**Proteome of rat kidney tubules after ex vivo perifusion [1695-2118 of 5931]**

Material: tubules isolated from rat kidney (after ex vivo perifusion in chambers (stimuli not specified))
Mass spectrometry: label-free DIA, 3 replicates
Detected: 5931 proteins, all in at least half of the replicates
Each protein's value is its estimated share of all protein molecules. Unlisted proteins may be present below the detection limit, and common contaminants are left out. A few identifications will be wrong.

Rank	Symbol	Protein id	Protein	Amount (ppm)
1695	Retsat	Q8VHE9	All-trans-retinol 13,14-reductase	32
1696	Cab39	A0A0G2JZH0	Calcium binding protein 39	32
1697	Slc25a42	P0C546	Mitochondrial coenzyme A transporter SLC25A42	32
1698	Fmc1	Q4G012	Protein FMC1 homolog	31
1699	Slc7a7	Q9R0S5	Y+L amino acid transporter 1	31
1700	Gar1	Q6AYA1	H/ACA ribonucleoprotein complex subunit 1	31
1701	Sf3b2	D3ZMS1	Splicing factor 3b, subunit 2	31
1702	Atl3	Q0ZHH6	Atlastin-3	31
1703	Oxsm	G3V6R7	3-oxoacyl-[acyl-carrier-protein] synthase, mitochondrial	31
1704	Dctn3	A0A8I5YB95	Dynactin subunit 3	31
1705	Eif2s2	A0A8I6G5P0	Eukaryotic translation initiation factor 2 subunit 2	31
1706	Cdhr2	D3ZAN2	Cadherin-related family member 2	31
1707	Atad1	Q505J9	Outer mitochondrial transmembrane helix translocase	31
1708	Lyn	Q07014	Tyrosine-protein kinase Lyn	31
1709	Nckap1	P55161	Nck-associated protein 1	31
1710	Jup	Q6P0K8	Junction plakoglobin	31
1711	Tapbp	A0A8I5ZLY7	Tapasin	31
1712	Atp1b3	Q63377	Sodium/potassium-transporting ATPase subunit beta-3	31
1713	Eif3d	Q6AYK8	Eukaryotic translation initiation factor 3 subunit D	31
1714	Chd3	A0A8I6GIY0	DNA helicase	31
1715	Mrps35	D4A9Z6	Mitochondrial ribosomal protein S35	31
1716	Ide	P35559	Insulin-degrading enzyme	31
1717	Lamtor2	A0A1B0GWT7	Late endosomal/lysosomal adaptor, MAPK and MTOR activator 2	31
1718	Snu13	P55770	NHP2-like protein 1	31
1719	Spink1l	P09656	Serine protease inhibitor Kazal-type 1-like	31
1720	Dhx15	D3ZD97	RNA helicase	31
1721	Ang2	Q5GAM5	Angiogenin ribonuclease 2	31
1722	Klhdc7a	M0R439	Kelch domain containing 7A	31
1723	Aldh3a2	P30839	Aldehyde dehydrogenase family 3 member A2	31
1724	Pcyt1a	P19836	Choline-phosphate cytidylyltransferase A	31
1725	Cys1	D3ZCZ3	Cystin 1	31
1726	Skic8	Q4V7A0	Superkiller complex protein 8	31
1727	Hsph1	Q66HA8	Heat shock protein 105 kDa	31
1728	Mavs	Q66HG9	Mitochondrial antiviral-signaling protein	31
1729	Csnk2a1	P19139	Casein kinase II subunit alpha	31
1730	Stard10	Q5BJN1	StAR-related lipid transfer domain containing 10	31
1731	Rbbp9	O88350	Serine hydrolase RBBP9	31
1732	Tmem70	D3Z946	Transmembrane protein 70	30
1733	Mrpl30	P0C2C1	Large ribosomal subunit protein uL30m	30
1734	Ruvbl2	G3V8T5	RuvB-like helicase	30
1735	Apex1	P43138	DNA repair nuclease/redox regulator APEX1	30
1736	Srprb	Q4FZX7	Signal recognition particle receptor subunit beta	30
1737	Slc26a1	P45380	Sulfate anion transporter 1	30
1738	Rbbp7	Q71UF4	Histone-binding protein RBBP7	30
1739	Glrx3	Q9JLZ1	Glutaredoxin-3	30
1740	H6pd	A0A8I5ZNT3	Hexose-6-phosphate dehydrogenase (glucose 1-dehydrogenase)	30
1741	Itm2b	Q5XIE8	Integral membrane protein 2B	30
1742	Lmcd1	Q6AYF2	LIM and cysteine-rich domains 1	30
1743	Myef2	A0A0G2K402	Myelin expression factor 2	30
1744	Mrpl37	Q6AXT0	Large ribosomal subunit protein mL37	30
1745	Ap1g1	A0A8I6ARE9	AP-1 complex subunit gamma	30
1746	Kpnb1	P52296	Importin subunit beta-1	30
1747	Nomo1	A0A8I5ZY21	Nodal modulator 1	30
1748	Micos10	B2RYW8	MICOS complex subunit Mic10	30
1749	Alg2	G3V6U3	Alpha-1,3/1,6-mannosyltransferase ALG2	30
1750	Smarca5	F1LNL2	SWI/SNF related, matrix associated, actin dependent regulator of chromatin, subfamily a, member 5	30
1751	Acyp2	P35745	Acylphosphatase-2	30
1752	U2af2	A0A8I6A9Y1	Splicing factor U2AF subunit	30
1753	Rcn1	D3ZUB0	Reticulocalbin 1	30
1754	Dpt	B2RZ77	Dermatopontin	30
1755	Ank3	O70511	Ankyrin-3	30
1756	Rdh11	Q6AXX5	Retinol dehydrogenase 11	30
1757	Dek	Q6AXS3	Protein DEK	29
1758	Sbspon	D3ZS55	Somatomedin B and thrombospondin, type 1 domain containing	29
1759	Ubl4a	B2GV38	Ubiquitin-like protein 4A	29
1760	Smim8	G3V8Z7	Small integral membrane protein 8	29
1761	Ddb1	Q9ESW0	DNA damage-binding protein 1	29
1762	Akr1c12l1	A0A8J8YPV6	NADP-dependent oxidoreductase domain-containing protein	29
1763	Dnajc19	A0A8I5ZWI8	Mitochondrial import inner membrane translocase subunit TIM14	29
1764	Pea15	Q5U318	Astrocytic phosphoprotein PEA-15	29
1765	Rbm39	A0A8J8XIU8	RNA binding motif protein 39	29
1766	Arl6ip6	Q68FV2	ADP-ribosylation factor-like protein 6-interacting protein 6	29
1767	Itga3	D3ZCG9	Integrin alpha 3 variant A	29
1768	Mtch1	B0BN30	Mitochondrial carrier 1	29
1769	Reep5	B2RZ37	Receptor expression-enhancing protein 5	29
1770	Eif3g	Q5RK09	Eukaryotic translation initiation factor 3 subunit G	29
1771	Arglu1	Q5BJT0	Arginine and glutamate-rich protein 1	29
1772	Mrpl39	M0R6J0	Mitochondrial ribosomal protein L39	29
1773	Mrpl18	A0A8I6AV53	Mitochondrial ribosomal protein L18	29
1774	Tmod2	P70566	Tropomodulin-2	29
1775	Vwa5a	Q75WE7	von Willebrand factor A domain-containing protein 5A	29
1776	Ap1s1	B5DFI3	AP complex subunit sigma	29
1777	Hp	P06866	Haptoglobin	29
1778	Adam10	Q10743	Disintegrin and metalloproteinase domain-containing protein 10	29
1779	C2cd2l	F7EUW3	C2CD2-like	29
1780	Dpysl3	Q62952	Dihydropyrimidinase-related protein 3	29
1781	Eif3h	Q6P9U8	Eukaryotic translation initiation factor 3 subunit H	29
1782	Gcat	A0A0G2K2Q2	Glycine C-acetyltransferase	29
1783	ifitm3	P26376	Interferon-induced transmembrane protein 3	29
1784	Stx3	Q08849	Syntaxin-3	29
1785	Qprt	Q5I0M2	Nicotinate-nucleotide pyrophosphorylase [carboxylating]	29
1786	G3bp1	D3ZYS7	G3BP stress granule assembly factor 1	29
1787	Pfdn5	F7FF81	Prefoldin subunit 5	28
1788	Selenot	Q1H5H1	Thioredoxin reductase-like selenoprotein T	28
1789	Cope	A0A8I6A9R8	Coatomer subunit epsilon	28
1790	Abce1	A0A8I6GEV9	ATP binding cassette subfamily E member 1	28
1791	Nlrx1	Q5FVQ8	NLR family member X1	28
1792	Nudt8	D3ZEH6	Nudix hydrolase 8	28
1793	Caprin1	Q5M9G3	Caprin-1	28
1794	Cse1l	D3ZPR0	Exportin-2	28
1795	Arl15	F1M6C4	ADP-ribosylation factor like GTPase 15	28
1796	Ostf1	Q6P686	Osteoclast-stimulating factor 1	28
1797	Eif4h	Q5XI72	Eukaryotic translation initiation factor 4H	28
1798	Fam120a	D4AB03	Family with sequence similarity 120A	28
1799	Acbd4	Q6DGF9	Acyl-CoA-binding domain-containing protein 4	28
1800	Mrpl49	Q7TP77	Large ribosomal subunit protein mL49	28
1801	Nme1	Q05982	Nucleoside diphosphate kinase A	28
1802	Chmp3	Q8CGS4	Charged multivesicular body protein 3	28
1803	Blmh	P70645	Bleomycin hydrolase	28
1804	Tns2	A0A8I6AEG8	Tensin 2	28
1805	Stxbp3	Q99PV2	Syntaxin binding protein 3	28
1806	Mrpl54	D3Z9K2	Large ribosomal subunit protein mL54	28
1807	Uqcc1	Q32Q54	Ubiquinol-cytochrome c reductase complex assembly factor 1	28
1808	Slc6a8	P28570	Sodium- and chloride-dependent creatine transporter 1	28
1809	Abcg2	Q80W57	Broad substrate specificity ATP-binding cassette transporter ABCG2	28
1810	Cdh1	Q9R0T4	Cadherin-1	28
1811	Myo7b	A0A0G2K3A7	Myosin VIIb	28
1812	Eif3b	Q4G061	Eukaryotic translation initiation factor 3 subunit B	28
1813	Pars2	Q5M7W7	Probable proline--tRNA ligase, mitochondrial	28
1814	Twf2	B0BMY7	Twinfilin actin-binding protein 2	28
1815	Emd	Q63190	Emerin	28
1816	Osbpl8	A0A0G2JXN8	Oxysterol-binding protein	28
1817	Itga8	A0A8I6GID8	Integrin subunit alpha 8	27
1818	Coro1c	A0A8I6ANC4	Coronin	27
1819	Htra2	B0BNB9	HtrA serine peptidase 2	27
1820	Gna13	Q6Q7Y5	Guanine nucleotide-binding protein subunit alpha-13	27
1821	Prkacb	P68182	cAMP-dependent protein kinase catalytic subunit beta	27
1822	Dnajb12	F7F4L4	DnaJ heat shock protein family (Hsp40) member B12	27
1823	Mtres1	A6K6W9	Mitochondrial transcription rescue factor 1	27
1824	Slc27a4	G3V7V3	long-chain-fatty-acid--CoA ligase	27
1825	Luc7l2	A0A8J8XLZ3	LUC7-like 2 pre-mRNA splicing factor	27
1826	Hacl1	Q8CHM7	2-hydroxyacyl-CoA lyase 1	27
1827	Pgpep1	Q76IC5	Pyroglutamyl-peptidase 1	27
1828	Clmn	A0A8I5ZQ75	Calmin	27
1829	Mrpl20	A6IUS6	Mitochondrial ribosomal protein L20	27
1830	Sult1a1	P17988	Sulfotransferase 1A1	27
1831	Mprip	Q9ERE6	Myosin phosphatase Rho-interacting protein	27
1832	Eps8l2	F7DLY1	EPS8-like 2	27
1833	Ykt6	Q5EGY4	Synaptobrevin homolog YKT6	27
1834	Obp3	Q78E14	Alpha-2u globulin PGCL4	27
1835	Eif3c	B5DFC8	Eukaryotic translation initiation factor 3 subunit C	27
1836	Mrps27	D4A3E8	Mitochondrial ribosomal protein S27	27
1837	Eif3f	D4AC36	Eukaryotic translation initiation factor 3 subunit F	27
1838	Cops4	Q68FS2	COP9 signalosome complex subunit 4	27
1839	Fech	D3ZBM3	Ferrochelatase	27
1840	Cluh	A0A0U1RRV5	Clustered mitochondria protein homolog	27
1841	Col1a2	P02466	Collagen alpha-2(I) chain	27
1842	Wbp2	Q8R478	WW domain-binding protein 2	27
1843	Thrap3	Q5M7V8	Thyroid hormone receptor-associated protein 3	26
1844	Sgk2	Q8R4U9	Serine/threonine-protein kinase Sgk2	26
1845	Pgm2	F7FLB2	Phosphoglucomutase 2	26
1846	Chmp5	Q4QQV8	Charged multivesicular body protein 5	26
1847	Srp54	Q6AYB5	Signal recognition particle subunit SRP54	26
1848	Cops5	F7EUU4	COP9 signalosome subunit 5	26
1849	Nudt19	Q6AYD9	Acyl-coenzyme A diphosphatase NUDT19	26
1850	Arl1	P61212	ADP-ribosylation factor-like protein 1	26
1851	Syncrip	Q7TP47	Heterogeneous nuclear ribonucleoprotein Q	26
1852	Plet1	Q5HZW7	Placenta-expressed transcript 1 protein	26
1853	Tmx1	A0A8I5ZT91	Thioredoxin-related transmembrane protein 1	26
1854	Rab8b	P70550	Ras-related protein Rab-8B	26
1855	Anp32a	P49911	Acidic leucine-rich nuclear phosphoprotein 32 family member A	26
1856	Pef1	Q641Z8	Peflin	26
1857	Alg5	A6JVD5	dolichyl-phosphate beta-glucosyltransferase	26
1858	Wasf2	Q5FWU0	Wiskott-Aldrich syndrome protein family member	26
1859	Pnpla8	D3ZRC4	Calcium-independent phospholipase A2-gamma	26
1860	Tmem106b	Q6AYA5	Transmembrane protein 106B	26
1861	Pafah1b2	O35264	Platelet-activating factor acetylhydrolase IB subunit alpha2	26
1862	Ilf3	Q9JIL3	Interleukin enhancer-binding factor 3	26
1863	Lgmn	Q9R0J8	Legumain	26
1864	Q4G008	Q4G008	Uncharacterized protein KIAA0930 homolog	26
1865	Slc7a8	Q9WVR6	Large neutral amino acids transporter small subunit 2	26
1866	Numb	Q2LC84	Protein numb homolog	26
1867	Rnaset2-ps1	A0A8I5ZMB4	Ribonuclease T2, pseudogene 1	26
1868	Dars2	Q3KRD0	Aspartate--tRNA ligase, mitochondrial	26
1869	Ccdc93	Q5BJT7	Coiled-coil domain-containing protein 93	26
1870	Nedd4	Q62940	E3 ubiquitin-protein ligase NEDD4	26
1871	Manba	Q4FZV0	Beta-mannosidase	26
1872	Hars1	A0A8J8YFS5	Histidine--tRNA ligase, cytoplasmic	26
1873	Usp5	D3ZVQ0	Ubiquitin carboxyl-terminal hydrolase	26
1874	Cyp2d1	P10633	Cytochrome P450 2D1	25
1875	Atp2a3	P18596	Sarcoplasmic/endoplasmic reticulum calcium ATPase 3	25
1876	Esyt1	Q9Z1X1	Extended synaptotagmin-1	25
1877	Cmas	P69060	N-acylneuraminate cytidylyltransferase	25
1878	Prkag1	P80385	5'-AMP-activated protein kinase subunit gamma-1	25
1879	Phf5a	P83871	PHD finger-like domain-containing protein 5A	25
1880	Mat2b	Q5U2R0	Methionine adenosyltransferase 2 subunit beta	25
1881	Nans	B1WC26	N-acetylneuraminate synthase	25
1882	Ptpa	A0A8I5ZPZ9	Serine/threonine-protein phosphatase 2A activator	25
1883	Cgref1	P97586	Cell growth regulator with EF hand domain protein 1	25
1884	Siae	P82450	Sialate O-acetylesterase	25
1885	Ttc19	D4A6D7	Tetratricopeptide repeat protein 19, mitochondrial	25
1886	As3mt	Q8VHT6	Arsenite methyltransferase	25
1887	Mff	Q4KM98	Mitochondrial fission factor	25
1888	Qars1	Q66H61	Glutamine--tRNA ligase	25
1889	Slc25a16	P16261	Solute carrier family 25 member 16	25
1890	Bckdk	Q00972	Branched-chain alpha-ketoacid dehydrogenase kinase	25
1891	Raly	A0A0G2K974	RALY heterogeneous nuclear ribonucleoprotein	25
1892	LOC120093108	M0R4N4	Dehydrogenase/reductase SDR family member 7-like	25
1893	Tmbim6	P55062	Bax inhibitor 1	25
1894	Mrps14	B2RYT4	Mitochondrial ribosomal protein S14	25
1895	Gucy1a1	P19686	Guanylate cyclase soluble subunit alpha-1	25
1896	Aadac	Q9QZH8	Arylacetamide deacetylase	25
1897	Sugt1	B0BN85	Protein SGT1 homolog	25
1898	Cyfip1	D4A8H8	Cytoplasmic FMR1-interacting protein	25
1899	Slc12a3	P55018	Solute carrier family 12 member 3	25
1900	Abi1	Q9QZM5	Abl interactor 1	25
1901	Ag2	A8IHN8	Uncharacterized protein C11orf96 homolog	25
1902	Acsm5	Q6AYT9	Acyl-coenzyme A synthetase ACSM5, mitochondrial	24
1903	Q6MG12	Q6MG12	Uncharacterized protein C6orf136 homolog	24
1904	Yars2	Q5I0L3	Tyrosine--tRNA ligase, mitochondrial	24
1905	Swap70	D3ZRE7	Switching B-cell complex subunit SWAP70	24
1906	Serpinb1a	Q4G075	Leukocyte elastase inhibitor A	24
1907	Rhob	P62747	Rho-related GTP-binding protein RhoB	24
1908	Tor1aip1	Q5PQX1	Torsin-1A-interacting protein 1	24
1909	Slc2a2	P12336	Solute carrier family 2, facilitated glucose transporter member 2	24
1910	Clptm1	A6J8Q9	CLPTM1 regulator of GABA type A receptor forward trafficking	24
1911	Mcfd2	Q8K5B3	Multiple coagulation factor deficiency protein 2 homolog	24
1912	Hnmt	Q01984	Histamine N-methyltransferase	24
1913	Entpd1	P97687	Ectonucleoside triphosphate diphosphohydrolase 1	24
1914	Slc25a36	D4ACN9	Solute carrier family 25 member 36	24
1915	Ubxn4	Q5HZY0	UBX domain-containing protein 4	24
1916	Eif3k	A0A8I5ZX76	Eukaryotic translation initiation factor 3 subunit K	24
1917	Synpo	Q9Z327	Synaptopodin	24
1918	Srp14	A0A8I5Y6U5	Signal recognition particle 14 kDa protein	24
1919	Eprs1	A0A8I6GJ92	Glutamyl-prolyl-tRNA synthetase 1	24
1920	Mcts1	Q4G009	Malignant T-cell-amplified sequence 1	24
1921	Rai14	Q5U312	Ankycorbin	24
1922	Prrc1	Q3T1I4	Protein PRRC1	24
1923	Bloc1s2	Q32WR5	Biogenesis of lysosome-related organelles complex-1 subunit 2	24
1924	Lad1	A0A8I6GI64	Ladinin 1	24
1925	Cdv3	Q5XIM5	Protein CDV3 homolog	24
1926	Cdc37	Q63692	Hsp90 co-chaperone Cdc37	24
1927	Upf1	A0A0U1RS25	UPF1, RNA helicase and ATPase	24
1928	Ppp3ca	P63329	Protein phosphatase 3 catalytic subunit alpha	24
1929	Mrpl22	P0C2C0	Large ribosomal subunit protein uL22m	24
1930	Rab11fip5	A0A0G2K4A0	RAB11 family interacting protein 5	24
1931	Hrasl1	A0A8I6AHV4	small monomeric GTPase	24
1932	Acp6	Q4FZU0	acid phosphatase	24
1933	Pcyt2	O88637	Ethanolamine-phosphate cytidylyltransferase	24
1934	Rab22a	B0BN19	RAB22A, member RAS oncogene family	24
1935	Sdc2	P34900	Syndecan-2	24
1936	Mtarc1	D3Z900	Mitochondrial amidoxime reducing component 1	24
1937	Ppp6c	Q64620	Serine/threonine-protein phosphatase 6 catalytic subunit	24
1938	Top1	Q9WUL0	DNA topoisomerase 1	24
1939	Pawr	Q62627	PRKC apoptosis WT1 regulator protein	24
1940	Smarca4	Q8K1P7	SWI/SNF-related matrix-associated actin-dependent regulator of chromatin subfamily A member 4	24
1941	U2af1	Q3KR55	U2 small nuclear RNA auxiliary factor 1	23
1942	Slc6a20b	A0A8I6AX01	Transporter	23
1943	Prelp	Q9EQP5	Prolargin	23
1944	Tmed1	Q5BK85	Transmembrane emp24 domain-containing protein 1	23
1945	Eea1	A0A8I5ZV67	Early endosome antigen 1	23
1946	Coq8a	Q5BJQ0	Atypical kinase COQ8A, mitochondrial	23
1947	Chd4	E9PU01	DNA helicase	23
1948	Ush1c	A0A8I5ZR66	USH1 protein network component harmonin	23
1949	Bloc1s3	D4A3V6	Biogenesis of lysosome-related organelles complex 1 subunit 3	23
1950	Psmd1	O88761	26S proteasome non-ATPase regulatory subunit 1	23
1951	Ptcd3	A0A0G2JU15	Small ribosomal subunit protein mS39	23
1952	Slc5a1	P53790	Sodium/glucose cotransporter 1	23
1953	Ppp2ca	P63331	Serine/threonine-protein phosphatase 2A catalytic subunit alpha isoform	23
1954	Mylk	D3ZFU9	Myosin light chain kinase, smooth muscle	23
1955	Gbe1	A0A0G2JTB2	1,4-alpha-glucan branching enzyme	23
1956	Chchd7	D4AC73	Coiled-coil-helix-coiled-coil-helix domain-containing protein 7	23
1957	Anks4b	B2GV19	Ankyrin repeat and sterile alpha motif domain containing 4B	23
1958	Appl1	D3ZWA8	Adaptor protein, phosphotyrosine interacting with PH domain and leucine zipper 1	23
1959	Clic3	D3ZY91	Chloride intracellular channel 3	23
1960	Rp2	D3ZTJ0	Protein XRP2	23
1961	Eif5b	B2GUV7	Eukaryotic translation initiation factor 5B	23
1962	Gnas	Q63803	Guanine nucleotide-binding protein G(s) subunit alpha isoforms XLas	23
1963	Hsd17b12	Q6P7R8	Very-long-chain 3-oxoacyl-CoA reductase	23
1964	Bcap29	F7F288	B-cell receptor-associated protein	23
1965	Trim28	O08629	Transcription intermediary factor 1-beta	23
1966	Msi2	A0A8I6AQW7	Musashi RNA-binding protein 2	23
1967	Fbn1	G3V9M6	Fibrillin 1	23
1968	Commd7	A0A8I6G9W5	COMM domain containing 7	23
1969	Dhx9	A0A8I6ABZ7	RNA helicase	23
1970	Plxnb2	A0A0G2K2Y9	Plexin B2	23
1971	Csnk2b	P67874	Casein kinase II subunit beta	23
1972	Prom1	A0A0G2JWD0	Prominin 1	23
1973	Septin2	Q91Y81	Septin-2	23
1974	Epb41l2	A0A0G2K162	Erythrocyte membrane protein band 4.1-like 2	23
1975	Mtx3	D3ZNK1	Metaxin	23
1976	Mrpl51	D3ZPE6	Large ribosomal subunit protein mL51	23
1977	Serpinb9	Q6AYF8	Serpin family B member 9	23
1978	Sdcbp	Q9JI92	Syntenin-1	23
1979	Sf3b1	G3V7T6	Splicing factor 3b, subunit 1	23
1980	Slc43a2	D3ZDC2	Large neutral amino acids transporter small subunit 4	23
1981	Emc10	Q6AYH6	ER membrane protein complex subunit 10	22
1982	Bloc1s1	D3ZKU7	Biogenesis of lysosome-related organelles complex 1 subunit 1	22
1983	Tmem65	A0A8I6AVM0	Transmembrane protein 65	22
1984	Slk	O08815	STE20-like serine/threonine-protein kinase	22
1985	Dhcr7	Q9Z2Z8	7-dehydrocholesterol reductase	22
1986	Sf3a1	D3ZQM0	Splicing factor 3A subunit 1	22
1987	Ebp	Q9JJ46	3-beta-hydroxysteroid-Delta(8),Delta(7)-isomerase	22
1988	Col4a2	F1M6Q3	Collagen type IV alpha 2 chain	22
1989	Stk24	B0LT89	Serine/threonine-protein kinase 24	22
1990	Gnl3l	D3ZMZ9	G protein nucleolar 3 like	22
1991	Pfdn2	B0BN18	Prefoldin subunit 2	22
1992	Sirt2	Q5RJQ4	NAD-dependent protein deacetylase sirtuin-2	22
1993	Ddx46	Q62780	Probable ATP-dependent RNA helicase DDX46	22
1994	Slc4a1	P23562	Band 3 anion transport protein	22
1995	Hmgb3	A0A0G2JVF5	High mobility group box 3	22
1996	Atpaf2	A0A8I6A7S3	ATP synthase mitochondrial F1 complex assembly factor 2	22
1997	Safb	O88453	Scaffold attachment factor B1	22
1998	Erg28	D3ZBN4	Ergosterol biosynthesis 28 homolog	22
1999	Ppp1r7	Q5HZV9	Protein phosphatase 1 regulatory subunit 7	22
2000	Nadk2	Q1HCL7	NAD kinase 2, mitochondrial	22
2001	Lage3	D3ZPW6	L antigen family, member 3	22
2002	Fdx2	D4A8N2	Ferredoxin-2, mitochondrial	22
2003	Tom1	F7EYC4	Target of myb1 membrane trafficking protein	22
2004	Slc25a29	Q5HZE0	Mitochondrial basic amino acids transporter	22
2005	Golim4	Q5BJK8	Golgi integral membrane protein 4	22
2006	Isca2	A0A8I5ZSL2	Iron-sulfur cluster assembly 2, pseudogene 1	22
2007	Dhrs2	D3ZEZ3	Dehydrogenase/reductase 2	22
2008	Washc5	A0A8I6AFP0	WASH complex subunit 5	22
2009	Zyx	D4A7U1	Zyxin	22
2010	Snx4	E9PU13	Sorting nexin 4	22
2011	Stx8	Q9Z2Q7	Syntaxin-8	22
2012	Sf3b5	D4A5T1	Splicing factor 3B subunit 5	22
2013	Stt3b	B2RYD7	dolichyl-diphosphooligosaccharide--protein glycotransferase	21
2014	Slc25a24	F7EXY7	Solute carrier family 25 member 24	21
2015	Arfip1	Q9JHU5	Arfaptin-1	21
2016	Smc1a	Q9Z1M9	Structural maintenance of chromosomes protein 1A	21
2017	Myo18a	D3ZFD0	Unconventional myosin-XVIIIa	21
2018	Fam98b	D4AE02	Family with sequence similarity 98, member B	21
2019	Tm9sf2	Q66HG5	Transmembrane 9 superfamily member 2	21
2020	Hs1bp3	D4A6D9	HCLS1 binding protein 3	21
2021	Kctd12	A0A8I5Y7I2	Potassium channel tetramerization domain containing 12	21
2022	Mars1	D3Z941	Methionine--tRNA ligase, cytoplasmic	21
2023	Cbr1l3	A0A0G2JSW9	Carbonyl reductase (NADPH)	21
2024	Cyp4f1	P33274	Cytochrome P450 4F1	21
2025	Ak1	P39069	Adenylate kinase isoenzyme 1	21
2026	Slc34a3	Q8K4R8	Sodium-dependent phosphate transport protein 2C	21
2027	Usp14	A0A8I5ZY29	Ubiquitin carboxyl-terminal hydrolase	21
2028	Spp2	Q62740	Secreted phosphoprotein 24	21
2029	Ncald	Q5PQN0	Neurocalcin-delta	21
2030	Mgp	P08494	Matrix Gla protein	21
2031	Trim35	Q5RKG6	E3 ubiquitin-protein ligase TRIM35	21
2032	Ppp1r12a	Q10728	Protein phosphatase 1 regulatory subunit 12A	21
2033	Mrps30	D4A833	Mitochondrial ribosomal protein S30	21
2034	Septin8	B0BNF1	Septin-8	21
2035	Asph	A0A096MKE0	Aspartate-beta-hydroxylase	21
2036	Pfdn1	D3ZX38	Prefoldin subunit 1	21
2037	Afdn	O35889	Afadin	21
2038	Cr1l	Q63135	Complement component receptor 1-like protein	21
2039	Palld	P0C5E3	Palladin	21
2040	Npepl1	D4A3E2	Aminopeptidase-like 1	21
2041	Galk2	Q5XIG6	N-acetylgalactosamine kinase	21
2042	Fhl3	A0A8I5ZYD8	Four and a half LIM domains 3	21
2043	Nap1l4	Q5U2Z3	Nucleosome assembly protein 1-like 4	21
2044	Sae1	Q6AXQ0	SUMO-activating enzyme subunit 1	21
2045	Srsf6	G3V6S8	Serine/arginine-rich splicing factor 6	21
2046	Rdh13	D3ZFR9	Retinol dehydrogenase 13	21
2047	Ndufaf7	Q5XI79	Protein arginine methyltransferase NDUFAF7, mitochondrial	21
2048	Prpsap2	O08618	Phosphoribosyl pyrophosphate synthase-associated protein 2	21
2049	Supv3l1	Q5EBA1	ATP-dependent RNA helicase SUPV3L1, mitochondrial	21
2050	Atp2b4	Q64542	Plasma membrane calcium-transporting ATPase 4	21
2051	Ap3s2	B0BNM6	Adaptor related protein complex 3 subunit sigma 2	21
2052	Ipo7	D4AE96	Importin 7	21
2053	Rcn2	Q62703	Reticulocalbin-2	21
2054	Gphn	Q03555	Gephyrin	21
2055	Rab9a	Q99P75	Ras-related protein Rab-9A	21
2056	Rnps1	Q6AYK1	RNA-binding protein with serine-rich domain 1	21
2057	Enpp1	Q924C3	Ectonucleotide pyrophosphatase/phosphodiesterase family member 1	21
2058	Mrpl34	F7FGS0	Large ribosomal subunit protein bL34m	21
2059	Aldh5a1	P51650	Succinate-semialdehyde dehydrogenase, mitochondrial	20
2060	Me3	A0A8I6AK15	Malic enzyme	20
2061	Hsbp1	Q8K3X8	Heat shock factor-binding protein 1	20
2062	Txndc5	D3ZZC1	protein disulfide-isomerase	20
2063	Cybc1	Q6AYA6	Cytochrome b-245 chaperone 1	20
2064	Cask	Q62915	Peripheral plasma membrane protein CASK	20
2065	Isg15	D4A3X3	ISG15 ubiquitin-like modifier	20
2066	Gpm6a	Q812E9	Neuronal membrane glycoprotein M6-a	20
2067	Pgp	D3ZDK7	Glycerol-3-phosphate phosphatase	20
2068	Emb	O88775	Embigin	20
2069	Sptlc1	D4A2H2	Serine palmitoyltransferase 1	20
2070	Slco1a1	P46720	Solute carrier organic anion transporter family member 1A1	20
2071	Stat1	F1M9D6	Signal transducer and activator of transcription	20
2072	Mia3	A0A0G2JVM2	MIA SH3 domain ER export factor 3	20
2073	Pecam1	Q3SWT0	Platelet endothelial cell adhesion molecule	20
2074	Tmx4	G3V912	Thioredoxin-related transmembrane protein 4	20
2075	Dmtn	A0A8I5ZXT2	Dematin actin binding protein	20
2076	Prdx4	Q9Z0V5	Peroxiredoxin-4	20
2077	Fam234a	Q5M7W6	Protein FAM234A	20
2078	Rnase4	O55004	Ribonuclease 4	20
2079	Tbc1d10a	F7EVS3	TBC1 domain family, member 10a	20
2080	Nphs1	Q9R044	Nephrin	20
2081	Ptgr1	P97584	Prostaglandin reductase 1	20
2082	Tpcn1	Q9WTN5	Two pore calcium channel protein 1	20
2083	Dync1li2	Q62698	Cytoplasmic dynein 1 light intermediate chain 2	20
2084	Ap3b1	D3ZIF5	AP-3 complex subunit beta	20
2085	Vac14	Q80W92	Protein VAC14 homolog	20
2086	Mrpl44	A6JW80	Large ribosomal subunit protein mL44	20
2087	Arfgap2	Q3MID3	ADP-ribosylation factor GTPase-activating protein 2	20
2088	Kars1	Q5XIM7	Lysine--tRNA ligase	20
2089	Prps2	P09330	Ribose-phosphate pyrophosphokinase 2	20
2090	Crtap	A0A096MK61	Cartilage associated protein	20
2091	Sec23b	D3ZCT7	Protein transport protein SEC23	20
2092	Nudt2	Q6PEC0	Bis(5'-nucleosyl)-tetraphosphatase [asymmetrical]	20
2093	Derl2	A0A8I6GIB4	Derlin	20
2094	Spg7	Q7TT47	Mitochondrial inner membrane m-AAA protease component paraplegin	20
2095	Dut	P70583	Deoxyuridine 5'-triphosphate nucleotidohydrolase	20
2096	Pacsin3	G3V9N7	Protein kinase C and casein kinase substrate in neurons 3	20
2097	Srrt	A0A8I6AM26	Arsenite-resistance protein 2	20
2098	Sec11a	P42667	Signal peptidase complex catalytic subunit SEC11A	20
2099	Mrps31	B0BN56	Small ribosomal subunit protein mS31	20
2100	Renbp	P51607	N-acylglucosamine 2-epimerase	20
2101	Timm17b	A0A8J8XD91	Translocase of inner mitochondrial membrane 17b	20
2102	Ddx6	D3ZD73	RNA helicase	20
2103	G6pdx	P05370	Glucose-6-phosphate 1-dehydrogenase	20
2104	Numa1	F1LW91	Nuclear mitotic apparatus protein 1	20
2105	Eef1e1	B2RYN3	Eukaryotic translation elongation factor 1 epsilon 1	20
2106	Psmd9	Q9WTV5	26S proteasome non-ATPase regulatory subunit 9	20
2107	Sdc4	P34901	Syndecan-4	20
2108	Lias	Q5XIH4	Lipoyl synthase, mitochondrial	20
2109	Slc16a12	D4A734	Monocarboxylate transporter 12	20
2110	Rtraf	F7EMB2	RNA transcription, translation and transport factor protein	20
2111	Rdh14	D3ZUY0	Retinol dehydrogenase 14	20
2112	Slc6a18	Q62687	Sodium-dependent neutral amino acid transporter B(0)AT3	20
2113	Afg3l1	A0A8I5ZQ14	AFG3 (ATPase family gene 3)-like 1	20
2114	Cfl2	M0RC65	Cofilin-2	20
2115	Cacybp	Q6AYK6	Calcyclin-binding protein	19
2116	Neu1	Q99PW3	Sialidase-1	19
2117	Yars1	Q4KM49	Tyrosine--tRNA ligase, cytoplasmic	19
2118	Tbcb	Q1RP74	Tubulin folding cofactor B	19